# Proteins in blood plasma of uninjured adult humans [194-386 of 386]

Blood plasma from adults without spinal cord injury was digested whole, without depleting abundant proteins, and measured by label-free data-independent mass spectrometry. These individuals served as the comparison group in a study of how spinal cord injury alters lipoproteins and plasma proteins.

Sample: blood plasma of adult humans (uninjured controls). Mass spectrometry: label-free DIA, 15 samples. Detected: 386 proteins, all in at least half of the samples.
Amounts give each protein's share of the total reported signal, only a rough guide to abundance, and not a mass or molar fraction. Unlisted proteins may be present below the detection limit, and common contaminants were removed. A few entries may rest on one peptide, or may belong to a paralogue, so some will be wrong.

F5 (Coagulation factor V): 84 ppm; ACTN1 (Alpha-actinin-1): 82 ppm, found in 14 of 15; LGALS3BP (Galectin-3-binding protein): 81 ppm; CDH5 (Cadherin-5): 78 ppm; TMSB4X (Thymosin beta-4): 77 ppm; IGKV6D-21 (Immunoglobulin kappa variable 6D-21): 77 ppm; IGLV1-44 (Immunoglobulin lambda variable 1-44): 76 ppm; THBS1 (Thrombospondin-1): 75 ppm; SAA2 (Serum amyloid A-2 protein): 74 ppm; FLNA (Filamin-A): 74 ppm; B2M (Beta-2-microglobulin): 74 ppm; GP1BA (Platelet glycoprotein Ib alpha chain): 73 ppm; CTSD (Cathepsin D): 72 ppm, found in 12 of 15; RAP1B (Ras-related protein Rap-1b): 72 ppm; F13A1 (Coagulation factor XIII A chain): 71 ppm.
FETUB (Fetuin-B): 71 ppm; BTD (Biotinidase): 70 ppm; TAGLN2 (Transgelin-2): 69 ppm; CETP (Cholesteryl ester transfer protein): 68 ppm; CA1 (Carbonic anhydrase 1): 68 ppm; TUBB1 (Tubulin beta-1 chain): 67 ppm; PCYOX1 (Prenylcysteine oxidase 1): 65 ppm; IGHV3-38-3 (Probable non-functional immunoglobulin heavy variable 3-38-3): 65 ppm; APMAP (Adipocyte plasma membrane-associated protein): 64 ppm; LTF (Lactotransferrin): 62 ppm; IGHV3-30 (Immunoglobulin heavy variable 3-30): 60 ppm; CFD (Complement factor D): 60 ppm; APOF (Apolipoprotein F): 60 ppm; IGKV2-30 (Immunoglobulin kappa variable 2-30): 60 ppm; MASP1 (Mannan-binding lectin serine protease 1): 59 ppm.
IGLV5-39 (Immunoglobulin lambda variable 5-39): 58 ppm; EFEMP1 (EGF-containing fibulin-like extracellular matrix protein 1): 58 ppm; IGLL1 (Immunoglobulin lambda-like polypeptide 1): 58 ppm; IGLV9-49 (Immunoglobulin lambda variable 9-49): 57 ppm; QSOX1 (Sulfhydryl oxidase 1): 57 ppm; TUBA4A (Tubulin alpha-4A chain): 56 ppm; FCGBP (IgGFc-binding protein): 56 ppm; FERMT3 (Fermitin family homolog 3): 54 ppm; MYH9 (Myosin-9): 53 ppm; MBL2 (Mannose-binding protein C): 53 ppm; COL18A1 (Collagen alpha-1(XVIII) chain): 52 ppm, found in 14 of 15; TUBA1C (Tubulin alpha-1C chain): 52 ppm; LYZ (Lysozyme C): 51 ppm; YWHAZ (14-3-3 protein zeta/delta): 51 ppm; NIN (Ninein): 51 ppm.
CAMP (Cathelicidin antimicrobial peptide): 50 ppm; PZP (Pregnancy zone protein): 49 ppm, found in 12 of 15; VCL (Vinculin): 48 ppm; PROC (Vitamin K-dependent protein C): 48 ppm; IGLV7-43 (Immunoglobulin lambda variable 7-43): 48 ppm; VWF (von Willebrand factor): 46 ppm; IGHV3-64D (Immunoglobulin heavy variable 3-64D): 45 ppm; SAA1 (Serum amyloid A-1 protein): 45 ppm; MSN (Moesin): 45 ppm; PROZ (Vitamin K-dependent protein Z): 45 ppm; PLTP (Phospholipid transfer protein): 44 ppm; IGKV2D-29 (Immunoglobulin kappa variable 2D-29): 44 ppm; IGKV3D-11 (Immunoglobulin kappa variable 3D-11): 43 ppm; PRDX1 (Peroxiredoxin-1): 43 ppm, found in 12 of 15; HBD (Hemoglobin subunit delta): 42 ppm, found in 14 of 15.
SHROOM3 (Protein Shroom3): 42 ppm, found in 14 of 15; CFHR5 (Complement factor H-related protein 5): 42 ppm; MENT (Protein MENT): 41 ppm; IGLV2-18 (Immunoglobulin lambda variable 2-18): 41 ppm; TMEM198 (Transmembrane protein 198): 40 ppm, found in 14 of 15; HSPA8 (Heat shock cognate 71 kDa protein): 40 ppm; TGFBI (Transforming growth factor-beta-induced protein ig-h3): 40 ppm; LCP1 (Plastin-2): 40 ppm; DEFA1 (Neutrophil defensin 1): 38 ppm; SH3BGRL3 (SH3 domain-binding glutamic acid-rich-like protein 3): 38 ppm; LIMS1 (LIM and senescent cell antigen-like-containing domain protein 1): 38 ppm, found in 13 of 15; ITGA2B (Integrin alpha-IIb): 38 ppm, found in 14 of 15; LYVE1 (Lymphatic vessel endothelial hyaluronic acid receptor 1): 37 ppm; SELL (L-selectin): 37 ppm; PRDX2 (Peroxiredoxin-2): 37 ppm.
GAPDH (Glyceraldehyde-3-phosphate dehydrogenase): 37 ppm; IGHV1-24 (Immunoglobulin heavy variable 1-24): 36 ppm; PRDX6 (Peroxiredoxin-6): 36 ppm; LDHB (L-lactate dehydrogenase B chain): 36 ppm; DPP4 (Dipeptidyl peptidase 4): 35 ppm; HSPB1 (Heat shock protein beta-1): 34 ppm, found in 13 of 15; PPIA (Peptidyl-prolyl cis-trans isomerase A): 34 ppm; IGKV1D-13 (Immunoglobulin kappa variable 1D-13): 34 ppm; TFRC (Transferrin receptor protein 1): 34 ppm; ITGB3 (Integrin beta-3): 33 ppm, found in 13 of 15; MAN1A1 (Mannosyl-oligosaccharide 1,2-alpha-mannosidase IA): 33 ppm; RNASE1 (Ribonuclease pancreatic): 32 ppm; HSP90B1 (Endoplasmin): 32 ppm; HSPA5 (Endoplasmic reticulum chaperone BiP): 31 ppm; PDLIM1 (PDZ and LIM domain protein 1): 31 ppm, found in 14 of 15.
LAMP2 (Lysosome-associated membrane glycoprotein 2): 31 ppm; PTPRJ (Receptor-type tyrosine-protein phosphatase eta): 30 ppm, found in 13 of 15; GGH (Gamma-glutamyl hydrolase): 30 ppm; CRTAC1 (Cartilage acidic protein 1): 30 ppm; WDR1 (WD repeat-containing protein 1): 29 ppm, found in 13 of 15; PLA2G7 (Platelet-activating factor acetylhydrolase): 29 ppm; IGFBP6 (Insulin-like growth factor-binding protein 6): 28 ppm; PIGR (Polymeric immunoglobulin receptor): 28 ppm; CD163 (Scavenger receptor cysteine-rich type 1 protein M130): 28 ppm; CALR (Calreticulin): 28 ppm; IGFBP4 (Insulin-like growth factor-binding protein 4): 28 ppm; LCAT (Phosphatidylcholine-sterol acyltransferase): 27 ppm; MYL6 (Myosin light polypeptide 6): 27 ppm; VCAM1 (Vascular cell adhesion protein 1): 27 ppm; BST1 (ADP-ribosyl cyclase/cyclic ADP-ribose hydrolase 2): 26 ppm.
PKM (Pyruvate kinase PKM): 26 ppm; PLXDC2 (Plexin domain-containing protein 2): 25 ppm; IGLV3-1 (Immunoglobulin lambda variable 3-1): 24 ppm, found in 14 of 15; IGLV10-54 (Immunoglobulin lambda variable 10-54): 24 ppm, found in 12 of 15; LDHA (L-lactate dehydrogenase A chain): 24 ppm; PI16 (Peptidase inhibitor 16): 24 ppm; COTL1 (Coactosin-like protein): 24 ppm, found in 12 of 15; THBS4 (Thrombospondin-4): 24 ppm; IGKV1-16 (Immunoglobulin kappa variable 1-16): 24 ppm, found in 14 of 15; FCGR3B (Low affinity immunoglobulin gamma Fc region receptor III-B): 23 ppm; IGKV1D-16 (Immunoglobulin kappa variable 1D-16): 23 ppm; PON3 (Serum paraoxonase/lactonase 3): 23 ppm; ANPEP (Aminopeptidase N): 23 ppm; ITGB1 (Integrin beta-1): 22 ppm, found in 13 of 15; CRISP3 (Cysteine-rich secretory protein 3): 22 ppm.
CLIC1 (Chloride intracellular channel protein 1): 22 ppm, found in 13 of 15; STOM (Stomatin): 22 ppm, found in 14 of 15; CDC42BPA (Serine/threonine-protein kinase MRCK alpha): 22 ppm, found in 13 of 15; TUBB4B (Tubulin beta-4B chain): 22 ppm, found in 12 of 15; UBB (Polyubiquitin-B): 22 ppm, found in 13 of 15; DBH (Dopamine beta-hydroxylase): 21 ppm; ILK (Scaffold protein ILK): 21 ppm, found in 14 of 15; ABI3BP (Target of Nesh-SH3): 21 ppm, found in 14 of 15; GP1BB (Platelet glycoprotein Ib beta chain): 20 ppm, found in 12 of 15; PEPD (Xaa-Pro dipeptidase): 20 ppm; IGLV3-16 (Immunoglobulin lambda variable 3-16): 20 ppm; IGLV1-51 (Immunoglobulin lambda variable 1-51): 20 ppm; ZYX (Zyxin): 20 ppm, found in 13 of 15; TPM3 (Tropomyosin alpha-3 chain): 19 ppm, found in 14 of 15; OLFM1 (Noelin): 19 ppm.
ADAMTS13 (A disintegrin and metalloproteinase with thrombospondin motifs 13): 19 ppm; CST3 (Cystatin-C): 19 ppm; PARVB (Beta-parvin): 19 ppm, found in 12 of 15; CHL1 (Neural cell adhesion molecule L1-like protein): 18 ppm; YWHAQ (14-3-3 protein theta): 18 ppm, found in 14 of 15; NCAM1 (Neural cell adhesion molecule 1): 18 ppm; CA2 (Carbonic anhydrase 2): 18 ppm, found in 14 of 15; IGKV1D-8 (Immunoglobulin kappa variable 1D-8): 18 ppm; TNXB (Tenascin-X): 17 ppm; VASN (Vasorin): 17 ppm; PGK1 (Phosphoglycerate kinase 1): 17 ppm, found in 12 of 15; HSPG2 (Basement membrane-specific heparan sulfate proteoglycan core protein): 17 ppm; CAP1 (Adenylyl cyclase-associated protein 1): 17 ppm, found in 12 of 15; SPP2 (Secreted phosphoprotein 24): 17 ppm; IL1RAP (Interleukin-1 receptor accessory protein): 16 ppm.
PDIA3 (Protein disulfide-isomerase A3): 16 ppm; TKT (Transketolase): 16 ppm; HLA-A (HLA class I histocompatibility antigen, A alpha chain): 16 ppm, found in 13 of 15; CTBS (Di-N-acetylchitobiase): 16 ppm; APOA5 (Apolipoprotein A-V): 16 ppm, found in 14 of 15; PPIB (Peptidyl-prolyl cis-trans isomerase B): 15 ppm, found in 13 of 15; ENO1 (Alpha-enolase): 15 ppm; P0DOX4 (Immunoglobulin epsilon heavy chain): 15 ppm, found in 12 of 15; RAC2 (Ras-related C3 botulinum toxin substrate 2): 15 ppm, found in 13 of 15; IGHV4-4 (Immunoglobulin heavy variable 4-4): 14 ppm, found in 14 of 15; RSU1 (Ras suppressor protein 1): 14 ppm, found in 12 of 15; CRP (C-reactive protein): 13 ppm, found in 12 of 15; GP5 (Platelet glycoprotein V): 13 ppm, found in 13 of 15; IGF1 (Insulin-like growth factor 1): 13 ppm, found in 13 of 15; IGKV2D-30 (Immunoglobulin kappa variable 2D-30): 13 ppm.
CAT (Catalase): 13 ppm; FBLN5 (Fibulin-5): 13 ppm; HLA-B (HLA class I histocompatibility antigen, B alpha chain): 11 ppm, found in 13 of 15; MINPP1 (Multiple inositol polyphosphate phosphatase 1): 11 ppm; HSP90AA1 (Heat shock protein HSP 90-alpha): 11 ppm, found in 13 of 15; F7 (Coagulation factor VII): 11 ppm; ARPC4 (Actin-related protein 2/3 complex subunit 4): 11 ppm, found in 12 of 15; IGFBP5 (Insulin-like growth factor-binding protein 5): 11 ppm; ROBO4 (Roundabout homolog 4): 10 ppm, found in 14 of 15; CORO1A (Coronin-1A): 10 ppm, found in 12 of 15; GNB1 (Guanine nucleotide-binding protein G(I)/G(S)/G(T) subunit beta-1): 10 ppm, found in 13 of 15; MCAM (Cell surface glycoprotein MUC18): 9.2 ppm; PVR (Poliovirus receptor): 8.9 ppm; HEG1 (Protein HEG homolog 1): 8.5 ppm; TXN (Thioredoxin): 8.1 ppm.
COL6A3 (Collagen alpha-3(VI) chain): 8.1 ppm; CNN2 (Calponin-2): 6.9 ppm, found in 12 of 15; AQR (RNA helicase aquarius): 6.7 ppm, found in 14 of 15; TNC (Tenascin): 6.5 ppm; PTGDS (Prostaglandin-H2 D-isomerase): 6.1 ppm, found in 13 of 15; CDHR5 (Cadherin-related family member 5): 5.8 ppm, found in 14 of 15; TIMP1 (Metalloproteinase inhibitor 1): 5.7 ppm, found in 13 of 15; TFPI (Tissue factor pathway inhibitor): 5.7 ppm, found in 13 of 15; COLEC11 (Collectin-11): 5.6 ppm; ANGPTL3 (Angiopoietin-related protein 3): 4.2 ppm; FGL1 (Fibrinogen-like protein 1): 4.1 ppm, found in 12 of 15; PCSK9 (Proprotein convertase subtilisin/kexin type 9): 3.8 ppm; SSC5D (Soluble scavenger receptor cysteine-rich domain-containing protein SSC5D): 2.3 ppm, found in 12 of 15.